Proteome of human iPSC-derived podocyte spheroids from a healthy control line at day 14 [1-377 of 3398]

Human induced pluripotent stem cells from a commercially available healthy-donor line were differentiated stepwise into kidney podocytes. The protocol used WNT activation with BMP4, then retinoic acid, BMP7 and FGF9, and finally 3D spheroid culture on inserts. Cells were harvested on day 14 and lysed whole in RIPA buffer. These cells serve as the healthy reference for a model of Alport syndrome, a disease caused by mutations in type IV collagen genes.

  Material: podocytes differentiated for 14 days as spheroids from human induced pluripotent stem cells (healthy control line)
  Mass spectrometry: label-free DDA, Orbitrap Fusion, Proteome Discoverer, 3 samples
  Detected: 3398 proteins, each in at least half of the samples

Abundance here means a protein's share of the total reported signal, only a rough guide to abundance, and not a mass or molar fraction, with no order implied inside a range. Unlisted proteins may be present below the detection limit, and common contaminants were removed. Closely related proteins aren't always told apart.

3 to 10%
Histone H4 (H4C1) [P62805].

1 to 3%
Actin, cytoplasmic 1 (ACTB) [P60709]; Elongation factor 1-alpha 1 (EEF1A1) [P68104]; Glyceraldehyde-3-phosphate dehydrogenase (GAPDH) [P04406]; Histone H1.3 (H1-3) [P16402]; Histone H2B type 1-K (H2BC12) [O60814]; Keratin, type II cytoskeletal 8 (KRT8) [P05787]; Vimentin (VIM) [P08670].

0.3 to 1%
Actin, aortic smooth muscle (ACTA2) [P62736]; Neuroblast differentiation-associated protein AHNAK (AHNAK) [Q09666]; ATP synthase F(1) complex subunit alpha, mitochondrial (ATP5F1A) [P25705]; ATP synthase F(1) complex subunit beta, mitochondrial (ATP5F1B) [P06576]; Cellular retinoic acid-binding protein 2 (CRABP2) [P29373]; Elongation factor 2 (EEF2) [P13639]; Alpha-enolase (ENO1) [P06733]; Fatty acid synthase (FASN) [P49327]; Filamin-A (FLNA) [P21333]; Filamin-B (FLNB) [O75369]; Neutral alpha-glucosidase AB (GANAB) [Q14697]; Histone H1.5 (H1-5) [P16401].
Heterogeneous nuclear ribonucleoprotein A1 (HNRNPA1) [P09651]; Heterogeneous nuclear ribonucleoproteins A2/B1 (HNRNPA2B1) [P22626]; Heterogeneous nuclear ribonucleoproteins C1/C2 (HNRNPC) [P07910]; Heterogeneous nuclear ribonucleoprotein K (HNRNPK) [P61978]; Heterogeneous nuclear ribonucleoprotein M (HNRNPM) [P52272]; Heterogeneous nuclear ribonucleoprotein U (HNRNPU) [Q00839]; Heat shock protein HSP 90-alpha (HSP90AA1) [P07900]; Heat shock protein HSP 90-beta (HSP90AB1) [P08238]; Endoplasmin (HSP90B1) [P14625]; Endoplasmic reticulum chaperone BiP (HSPA5) [P11021]; Heat shock cognate 71 kDa protein (HSPA8) [P11142]; 60 kDa heat shock protein, mitochondrial (HSPD1) [P10809].
10 kDa heat shock protein, mitochondrial (HSPE1) [P61604]; Keratin, type I cytoskeletal 18 (KRT18) [P05783]; Keratin, type I cytoskeletal 19 (KRT19) [P08727]; L-lactate dehydrogenase B chain (LDHB) [P07195]; Lamin-B1 (LMNB1) [P20700]; Myosin-10 (MYH10) [P35580]; Nucleolin (NCL) [P19338]; Protein disulfide-isomerase A3 (PDIA3) [P30101]; Profilin-1 (PFN1) [P07737]; D-3-phosphoglycerate dehydrogenase (PHGDH) [O43175]; Pyruvate kinase PKM (PKM) [P14618]; Peptidyl-prolyl cis-trans isomerase A (PPIA) [P62937].
DNA-dependent protein kinase catalytic subunit (PRKDC) [P78527]; Ubiquitin-ribosomal protein eS31 fusion protein (RPS27A) [P62979]; Serpin H1 (SERPINH1) [P50454]; Splicing factor, proline- and glutamine-rich (SFPQ) [P23246]; Tubulin beta chain (TUBB) [P07437]; Thioredoxin domain-containing protein 5 (TXNDC5) [Q8NBS9]; Ubiquitin-like modifier-activating enzyme 1 (UBA1) [P22314]; 14-3-3 protein epsilon (YWHAE) [P62258].

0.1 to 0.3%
A-kinase anchor protein 12 (AKAP12) [Q02952]; Fructose-bisphosphate aldolase A (ALDOA) [P04075]; Annexin A2 (ANXA2) [P07355]; Annexin A5 (ANXA5) [P08758]; Annexin A6 (ANXA6) [P08133]; Calmodulin-1 (CALM1) [P0DP23]; Calreticulin (CALR) [P27797]; Cullin-associated NEDD8-dissociated protein 1 (CAND1) [Q86VP6]; Calnexin (CANX) [P27824]; T-complex protein 1 subunit beta (CCT2) [P78371]; T-complex protein 1 subunit gamma (CCT3) [P49368]; T-complex protein 1 subunit theta (CCT8) [P50990]; Cofilin-1 (CFL1) [P23528]; Cytoskeleton-associated protein 4 (CKAP4) [Q07065]; Clathrin heavy chain 1 (CLTC) [Q00610].
Collagen alpha-1(III) chain (COL3A1) [P02461]; Catenin alpha-1 (CTNNA1) [P35221]; Probable ATP-dependent RNA helicase DDX17 (DDX17) [Q92841]; ATP-dependent RNA helicase DHX15 (DHX15) [O43143]; ATP-dependent RNA helicase A (DHX9) [Q08211]; Dihydropyrimidinase-related protein 2 (DPYSL2) [Q16555]; Cytoplasmic dynein 1 heavy chain 1 (DYNC1H1) [Q14204]; Elongation factor 1-gamma (EEF1G) [P26641]; Eukaryotic initiation factor 4A-I (EIF4A1) [P60842]; Eukaryotic translation initiation factor 5A-1 (EIF5A) [P63241]; Filamin-C (FLNC) [Q14315]; Fascin (FSCN1) [Q16658]; Aspartate aminotransferase, mitochondrial (GOT2) [P00505]; Glutathione S-transferase P (GSTP1) [P09211]; General transcription factor II-I (GTF2I) [P78347].
Histone H2A type 2-A (H2AC18) [Q6FI13]; Histone H2A.Z (H2AZ1) [P0C0S5]; Histone H2B type 1-J (H2BC11) [P06899]; Trifunctional enzyme subunit beta, mitochondrial (HADHB) [P55084]; High mobility group protein B1 (HMGB1) [P09429]; Heterogeneous nuclear ribonucleoprotein A3 (HNRNPA3) [P51991]; Heterogeneous nuclear ribonucleoprotein D0 (HNRNPD) [Q14103]; Heterogeneous nuclear ribonucleoprotein H3 (HNRNPH3) [P31942]; Heterogeneous nuclear ribonucleoprotein L (HNRNPL) [P14866]; Heterogeneous nuclear ribonucleoprotein R (HNRNPR) [O43390]; Heat shock 70 kDa protein 1A (HSPA1A) [P0DMV8]; Stress-70 protein, mitochondrial (HSPA9) [P38646]; Hypoxia up-regulated protein 1 (HYOU1) [Q9Y4L1]; Isocitrate dehydrogenase [NADP] cytoplasmic (IDH1) [O75874]; Insulin-like growth factor 2 mRNA-binding protein 1 (IGF2BP1) [Q9NZI8].
Interleukin enhancer-binding factor 2 (ILF2) [Q12905]; Interleukin enhancer-binding factor 3 (ILF3) [Q12906]; Far upstream element-binding protein 2 (KHSRP) [Q92945]; Importin subunit beta-1 (KPNB1) [Q14974]; Lamin-B2 (LMNB2) [Q03252]; Core histone macro-H2A.1 (MACROH2A1) [O75367]; Core histone macro-H2A.2 (MACROH2A2) [Q9P0M6]; Matrin-3 (MATR3) [P43243]; Malate dehydrogenase, mitochondrial (MDH2) [P40926]; Macrophage migration inhibitory factor (MIF) [P14174]; Myosin-9 (MYH9) [P35579]; Myosin light polypeptide 6 (MYL6) [P60660]; Nuclear autoantigenic sperm protein (NASP) [P49321]; Nestin (NES) [P48681]; Non-POU domain-containing octamer-binding protein (NONO) [Q15233].
Puromycin-sensitive aminopeptidase (NPEPPS) [P55786]; Nucleophosmin (NPM1) [P06748]; Nuclear mitotic apparatus protein 1 (NUMA1) [Q14980]; Protein disulfide-isomerase (P4HB) [P07237]; Polyadenylate-binding protein 1 (PABPC1) [P11940]; Poly [ADP-ribose] polymerase 1 (PARP1) [P09874]; Proliferating cell nuclear antigen (PCNA) [P12004]; Protein disulfide-isomerase A4 (PDIA4) [P13667]; Protein disulfide-isomerase A6 (PDIA6) [Q15084]; 6-phosphogluconate dehydrogenase, decarboxylating (PGD) [P52209]; Phosphoglycerate kinase 1 (PGK1) [P00558]; Prohibitin 1 (PHB1) [P35232]; Prohibitin-2 (PHB2) [Q99623]; 1-phosphatidylinositol 4,5-bisphosphate phosphodiesterase gamma-1 (PLCG1) [P19174]; 5'-3' exonuclease PLD3 (PLD3) [Q8IV08].
Peptidyl-prolyl cis-trans isomerase B (PPIB) [P23284]; Peroxiredoxin-1 (PRDX1) [Q06830]; Peroxiredoxin-2 (PRDX2) [P32119]; Thioredoxin-dependent peroxide reductase, mitochondrial (PRDX3) [P30048]; Peroxiredoxin-4 (PRDX4) [Q13162]; Peroxiredoxin-6 (PRDX6) [P30041]; Glucosidase 2 subunit beta (PRKCSH) [P14314]; Prosaposin (PSAP) [P07602]; Polypyrimidine tract-binding protein 1 (PTBP1) [P26599]; Small ribosomal subunit protein RACK1 (RACK1) [P63244]; GTP-binding nuclear protein Ran (RAN) [P62826]; Retinol-binding protein 1 (RBP1) [P09455]; Large ribosomal subunit protein uL1 (RPL10A) [P62906]; Large ribosomal subunit protein eL27 (RPL27) [P61353]; Large ribosomal subunit protein uL3 (RPL3) [P39023].
Large ribosomal subunit protein uL30 (RPL7) [P18124]; Large ribosomal subunit protein eL8 (RPL7A) [P62424]; Large ribosomal subunit protein uL10 (RPLP0) [P05388]; Large ribosomal subunit protein P2 (RPLP2) [P05387]; Dolichyl-diphosphooligosaccharide--protein glycosyltransferase subunit 1 (RPN1) [P04843]; Small ribosomal subunit protein uS9 (RPS16) [P62249]; Small ribosomal subunit protein uS13 (RPS18) [P62269]; Small ribosomal subunit protein uS5 (RPS2) [P15880]; Small ribosomal subunit protein uS3 (RPS3) [P23396]; Small ribosomal subunit protein eS1 (RPS3A) [P61247]; Small ribosomal subunit protein uS2 (RPSA) [P08865]; Protein SET (SET) [Q01105]; Serine hydroxymethyltransferase, mitochondrial (SHMT2) [P34897]; Staphylococcal nuclease domain-containing protein 1 (SND1) [Q7KZF4]; U5 small nuclear ribonucleoprotein 200 kDa helicase (SNRNP200) [O75643].
Spectrin alpha chain, non-erythrocytic 1 (SPTAN1) [Q13813]; Spectrin beta chain, non-erythrocytic 1 (SPTBN1) [Q01082]; Serine/arginine-rich splicing factor 1 (SRSF1) [Q07955]; Stathmin (STMN1) [P16949]; T-complex protein 1 subunit alpha (TCP1) [P17987]; Transketolase (TKT) [P29401]; Talin-1 (TLN1) [Q9Y490]; Triosephosphate isomerase (TPI1) [P60174]; Transcription intermediary factor 1-beta (TRIM28) [Q13263]; Vinculin (VCL) [P18206]; Transitional endoplasmic reticulum ATPase (VCP) [P55072]; Non-selective voltage-gated ion channel VDAC1 (VDAC1) [P21796]; Non-selective voltage-gated ion channel VDAC2 (VDAC2) [P45880]; X-ray repair cross-complementing protein 5 (XRCC5) [P13010]; X-ray repair cross-complementing protein 6 (XRCC6) [P12956].
14-3-3 protein theta (YWHAQ) [P27348]; 14-3-3 protein zeta/delta (YWHAZ) [P63104].

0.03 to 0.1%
ATP-citrate synthase (ACLY) [P53396]; Alpha-actinin-4 (ACTN4) [O43707]; Alcohol dehydrogenase class-3 (ADH5) [P11766]; Adenosylhomocysteinase (AHCY) [P23526]; Aldo-keto reductase family 1 member B1 (AKR1B1) [P15121]; Retinal dehydrogenase 2 (ALDH1A2) [O94788]; Aldehyde dehydrogenase, mitochondrial (ALDH2) [P05091]; Alpha-aminoadipic semialdehyde dehydrogenase (ALDH7A1) [P49419]; THO complex subunit 4 (ALYREF) [Q86V81]; Acidic leucine-rich nuclear phosphoprotein 32 family member A (ANP32A) [P39687]; ADP-ribosylation factor 4 (ARF4) [P18085]; Bifunctional purine biosynthesis protein ATIC (ATIC) [P31939]; Sodium/potassium-transporting ATPase subunit alpha-1 (ATP1A1) [P05023]; Sarcoplasmic/endoplasmic reticulum calcium ATPase 2 (ATP2A2) [P16615].
ATP synthase peripheral stalk subunit OSCP, mitochondrial (ATP5PO) [P48047]; Calumenin (CALU) [O43852]; F-actin-capping protein subunit beta (CAPZB) [P47756]; Cell cycle and apoptosis regulator protein 2 (CCAR2) [Q8N163]; T-complex protein 1 subunit delta (CCT4) [P50991]; T-complex protein 1 subunit epsilon (CCT5) [P48643]; T-complex protein 1 subunit zeta (CCT6A) [P40227]; T-complex protein 1 subunit eta (CCT7) [Q99832]; Chromodomain-helicase-DNA-binding protein 4 (CHD4) [Q14839]; Chloride intracellular channel protein 1 (CLIC1) [O00299]; Collagen alpha-1(I) chain (COL1A1) [P02452]; Coatomer subunit alpha (COPA) [P53621]; Exportin-2 (CSE1L) [P55060]; Cathepsin B (CTSB) [P07858].
Cathepsin D (CTSD) [P07339]; Cytochrome b5 (CYB5A) [P00167]; Aspartate--tRNA ligase, cytoplasmic (DARS1) [P14868]; Drebrin (DBN1) [Q16643]; Putative hydrolase DDAH2 (DDAH2) [O95865]; DNA damage-binding protein 1 (DDB1) [Q16531]; Dolichyl-diphosphooligosaccharide--protein glycosyltransferase 48 kDa subunit (DDOST) [P39656]; ATP-dependent RNA helicase DDX1 (DDX1) [Q92499]; Spliceosome RNA helicase DDX39B (DDX39B) [Q13838]; Probable ATP-dependent RNA helicase DDX5 (DDX5) [P17844]; 7-dehydrocholesterol reductase (DHCR7) [Q9UBM7]; Desmoplakin (DSP) [P15924]; Elongation factor 1-delta (EEF1D) [P29692]; 116 kDa U5 small nuclear ribonucleoprotein component (EFTUD2) [Q15029].
Eukaryotic translation initiation factor 3 subunit A (EIF3A) [Q14152]; Eukaryotic initiation factor 4A-III (EIF4A3) [P38919]; ELAV-like protein 1 (ELAVL1) [Q15717]; rRNA 2'-O-methyltransferase fibrillarin (FBL) [P22087]; Peptidyl-prolyl cis-trans isomerase FKBP10 (FKBP10) [Q96AY3]; Far upstream element-binding protein 1 (FUBP1) [Q96AE4]; RNA-binding protein FUS (FUS) [P35637]; Rab GDP dissociation inhibitor beta (GDI2) [P50395]; Glutamate dehydrogenase 1, mitochondrial (GLUD1) [P00367]; Histone H1.10 (H1-10) [Q92522]; Histone H2A type 2-B (H2AC21) [Q8IUE6]; Trifunctional enzyme subunit alpha, mitochondrial (HADHA) [P40939]; High mobility group protein B2 (HMGB2) [P26583]; Heterogeneous nuclear ribonucleoprotein A0 (HNRNPA0) [Q13151].
Heterogeneous nuclear ribonucleoprotein A/B (HNRNPAB) [Q99729]; Heterogeneous nuclear ribonucleoprotein D-like (HNRNPDL) [O14979]; Heterogeneous nuclear ribonucleoprotein H (HNRNPH1) [P31943]; Heterogeneous nuclear ribonucleoprotein U-like protein 2 (HNRNPUL2) [Q1KMD3]; Heterochromatin protein 1-binding protein 3 (HP1BP3) [Q5SSJ5]; 3-hydroxyacyl-CoA dehydrogenase type-2 (HSD17B10) [Q99714]; Heat shock 70 kDa protein 4 (HSPA4) [P34932]; Isocitrate dehydrogenase [NADP], mitochondrial (IDH2) [P48735]; Insulin-like growth factor 2 mRNA-binding protein 2 (IGF2BP2) [Q9Y6M1]; Insulin-like growth factor 2 mRNA-binding protein 3 (IGF2BP3) [O00425]; MICOS complex subunit MIC60 (IMMT) [Q16891]; Importin-5 (IPO5) [O00410]; Ras GTPase-activating-like protein IQGAP1 (IQGAP1) [P46940]; Inositol-3-phosphate synthase 1 (ISYNA1) [Q9NPH2].
Integrin beta-1 (ITGB1) [P05556]; BTB/POZ domain-containing protein KCTD12 (KCTD12) [Q96CX2]; KH domain-containing, RNA-binding, signal transduction-associated protein 1 (KHDRBS1) [Q07666]; Protein ERGIC-53 (LMAN1) [P49257]; Leucine-rich PPR motif-containing protein, mitochondrial (LRPPRC) [P42704]; Microtubule-associated protein 1B (MAP1B) [P46821]; DNA replication licensing factor MCM2 (MCM2) [P49736]; DNA replication licensing factor MCM3 (MCM3) [P25205]; DNA replication licensing factor MCM4 (MCM4) [P33991]; DNA replication licensing factor MCM5 (MCM5) [P33992]; DNA replication licensing factor MCM6 (MCM6) [Q14566]; DNA replication licensing factor MCM7 (MCM7) [P33993]; Moesin (MSN) [P26038]; C-1-tetrahydrofolate synthase, cytoplasmic (MTHFD1) [P11586].
Nucleosome assembly protein 1-like 1 (NAP1L1) [P55209]; Neural cell adhesion molecule 1 (NCAM1) [P13591]; Protein NipSnap homolog 1 (NIPSNAP1) [Q9BPW8]; Nucleolar protein 56 (NOP56) [O00567]; Nuclear pore complex protein Nup205 (NUP205) [Q92621]; Ubiquitin thioesterase OTUB1 (OTUB1) [Q96FW1]; Proliferation-associated protein 2G4 (PA2G4) [Q9UQ80]; Platelet-activating factor acetylhydrolase IB subunit alpha1 (PAFAH1B3) [Q15102]; Bifunctional phosphoribosylaminoimidazole carboxylase/phosphoribosylaminoimidazole succinocarboxamide synthetase (PAICS) [P22234]; Parkinson disease protein 7 (PARK7) [Q99497]; Poly(rC)-binding protein 1 (PCBP1) [Q15365]; Poly(rC)-binding protein 2 (PCBP2) [Q15366]; Phosphatidylethanolamine-binding protein 1 (PEBP1) [P30086]; Phosphoglycerate mutase 1 (PGAM1) [P18669].
Plectin (PLEC) [Q15149]; Serine/threonine-protein phosphatase 2A 65 kDa regulatory subunit A alpha isoform (PPP2R1A) [P30153]; Peroxiredoxin-5, mitochondrial (PRDX5) [P30044]; Protein arginine N-methyltransferase 1 (PRMT1) [Q99873]; Pre-mRNA-processing factor 19 (PRPF19) [Q9UMS4]; Pre-mRNA-processing-splicing factor 8 (PRPF8) [Q6P2Q9]; Phosphoserine aminotransferase (PSAT1) [Q9Y617]; PC4 and SFRS1-interacting protein (PSIP1) [O75475]; Proteasome subunit alpha type-1 (PSMA1) [P25786]; Proteasome subunit alpha type-7 (PSMA7) [O14818]; Proteasome subunit beta type-1 (PSMB1) [P20618]; 26S proteasome regulatory subunit 4 (PSMC1) [P62191]; 26S proteasome regulatory subunit 10B (PSMC6) [P62333]; 26S proteasome non-ATPase regulatory subunit 11 (PSMD11) [O00231].
26S proteasome non-ATPase regulatory subunit 2 (PSMD2) [Q13200]; Glutamine--tRNA ligase (QARS1) [P47897]; Nicotinate-nucleotide pyrophosphorylase [carboxylating] (QPRT) [Q15274]; Ras-related protein Rab-11B (RAB11B) [Q15907]; Ras-related protein Rab-7a (RAB7A) [P51149]; RNA-binding protein Raly (RALY) [Q9UKM9]; RNA-binding motif protein, X chromosome (RBMX) [P38159]; Protein RCC2 (RCC2) [Q9P258]; Reticulocalbin-1 (RCN1) [Q15293]; Large ribosomal subunit protein uL11 (RPL12) [P30050]; Large ribosomal subunit protein eL13 (RPL13) [P26373]; Large ribosomal subunit protein uL13 (RPL13A) [P40429]; Large ribosomal subunit protein eL14 (RPL14) [P50914]; Large ribosomal subunit protein uL22 (RPL17) [P18621].
Large ribosomal subunit protein eL18 (RPL18) [Q07020]; Large ribosomal subunit protein eL21 (RPL21) [P46778]; Large ribosomal subunit protein eL22 (RPL22) [P35268]; Large ribosomal subunit protein uL14 (RPL23) [P62829]; Large ribosomal subunit protein uL23 (RPL23A) [P62750]; Large ribosomal subunit protein eL24 (RPL24) [P83731]; Large ribosomal subunit protein uL24 (RPL26) [P61254]; Large ribosomal subunit protein uL15 (RPL27A) [P46776]; Large ribosomal subunit protein eL31 (RPL31) [P62899]; Large ribosomal subunit protein eL36 (RPL36) [Q9Y3U8]; Large ribosomal subunit protein uL4 (RPL4) [P36578]; Large ribosomal subunit protein uL18 (RPL5) [P46777]; Large ribosomal subunit protein eL6 (RPL6) [Q02878]; Large ribosomal subunit protein uL6 (RPL9) [P32969].
Dolichyl-diphosphooligosaccharide--protein glycosyltransferase subunit 2 (RPN2) [P04844]; Small ribosomal subunit protein eS10 (RPS10) [P46783]; Small ribosomal subunit protein uS17 (RPS11) [P62280]; Small ribosomal subunit protein uS15 (RPS13) [P62277]; Small ribosomal subunit protein uS11 (RPS14) [P62263]; Small ribosomal subunit protein uS8 (RPS15A) [P62244]; Small ribosomal subunit protein eS17 (RPS17) [P08708]; Small ribosomal subunit protein eS19 (RPS19) [P39019]; Small ribosomal subunit protein uS10 (RPS20) [P60866]; Small ribosomal subunit protein eS21 (RPS21) [P63220]; Small ribosomal subunit protein eS25 (RPS25) [P62851]; Small ribosomal subunit protein eS26 (RPS26) [P62854]; Small ribosomal subunit protein eS28 (RPS28) [P62857]; Small ribosomal subunit protein eS4, X isoform (RPS4X) [P62701].
Small ribosomal subunit protein eS6 (RPS6) [P62753]; Small ribosomal subunit protein eS7 (RPS7) [P62081]; Small ribosomal subunit protein eS8 (RPS8) [P62241]; Small ribosomal subunit protein uS4 (RPS9) [P46781]; RNA-splicing ligase RtcB homolog (RTCB) [Q9Y3I0]; RuvB-like 1 (RUVBL1) [Q9Y265]; RuvB-like 2 (RUVBL2) [Q9Y230]; Septin-2 (SEPTIN2) [Q15019]; Septin-7 (SEPTIN7) [Q16181]; Septin-9 (SEPTIN9) [Q9UHD8]; Serpin B9 (SERPINB9) [P50453]; Splicing factor 3B subunit 1 (SF3B1) [O75533]; Splicing factor 3B subunit 2 (SF3B2) [Q13435]; Splicing factor 3B subunit 3 (SF3B3) [Q15393].
Electrogenic aspartate/glutamate antiporter SLC25A13, mitochondrial (SLC25A13) [Q9UJS0]; Solute carrier family 25 member 3 (SLC25A3) [Q00325]; Structural maintenance of chromosomes protein 3 (SMC3) [Q9UQE7]; U1 small nuclear ribonucleoprotein 70 kDa (SNRNP70) [P08621]; Small nuclear ribonucleoprotein-associated proteins B and B' (SNRPB) [P14678]; Small nuclear ribonucleoprotein Sm D2 (SNRPD2) [P62316]; Signal recognition particle 14 kDa protein (SRP14) [P37108]; Serine/arginine-rich splicing factor 3 (SRSF3) [P84103]; Serine/arginine-rich splicing factor 7 (SRSF7) [Q16629]; Serine/arginine-rich splicing factor 9 (SRSF9) [Q13242]; Lupus La protein (SSB) [P05455]; Single-stranded DNA-binding protein, mitochondrial (SSBP1) [Q04837]; FACT complex subunit SSRP1 (SSRP1) [Q08945]; Hsc70-interacting protein (ST13) [P50502].
Stress-induced-phosphoprotein 1 (STIP1) [P31948]; FACT complex subunit SPT16 (SUPT16H) [Q9Y5B9]; Heterogeneous nuclear ribonucleoprotein Q (SYNCRIP) [O60506]; Transaldolase (TALDO1) [P37837]; Tubulin-specific chaperone A (TBCA) [O75347]; Protein-glutamine gamma-glutamyltransferase 2 (TGM2) [P21980]; Thyroid hormone receptor-associated protein 3 (THRAP3) [Q9Y2W1]; Tenascin (TNC) [P24821]; Tropomyosin alpha-1 chain (TPM1) [P09493]; Tropomyosin alpha-4 chain (TPM4) [P67936]; Nucleoprotein TPR (TPR) [P12270]; Tubulin alpha-1A chain (TUBA1A) [Q71U36]; Elongation factor Tu, mitochondrial (TUFM) [P49411]; Ubiquitin-conjugating enzyme E2 N (UBE2N) [P61088].
Ubiquitin carboxyl-terminal hydrolase isozyme L1 (UCHL1) [P09936]; UDP-glucose 6-dehydrogenase (UGDH) [O60701]; Cytochrome b-c1 complex subunit 1, mitochondrial (UQCRC1) [P31930]; Synaptic vesicle membrane protein VAT-1 homolog (VAT1) [Q99536]; Non-selective voltage-gated ion channel VDAC3 (VDAC3) [Q9Y277]; WD repeat-containing protein 1 (WDR1) [O75083]; Exportin-1 (XPO1) [O14980].

Besides histones, actin and translation factors, the most abundant proteins include endoplasmic reticulum chaperones such as BiP, endoplasmin, PDIA3 and the collagen chaperone SERPINH1 (HSP47), in keeping with cells that secrete a lot of matrix. CRABP2 ranks high, which fits the retinoic acid in the differentiation media. Simple-epithelium keratins 8, 18 and 19 appear alongside vimentin and smooth-muscle actin, a reminder that in vitro differentiation gives a mixed and still immature population rather than mature glomerular podocytes. The three replicates are independent differentiations of a single cell line, so they come from one donor.